# rpsK – Small ribosomal subunit protein uS11 in Yersinia pestis

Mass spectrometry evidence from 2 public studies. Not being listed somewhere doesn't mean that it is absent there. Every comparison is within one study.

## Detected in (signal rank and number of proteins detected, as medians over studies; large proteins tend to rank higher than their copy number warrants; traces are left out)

cultured cells; no. 88 of 1600 (1 study)
flea proventriculus (Yersinia pestis with Xenopsylla cheopis); no. 100 of 1300 (1 study)

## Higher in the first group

hdfR deletion vs wild type, grown at 37 °C — Yersinia pestis KIM10+ grown in LB broth at 37 °C to mid-exponential phase — 1.6-fold (n=5)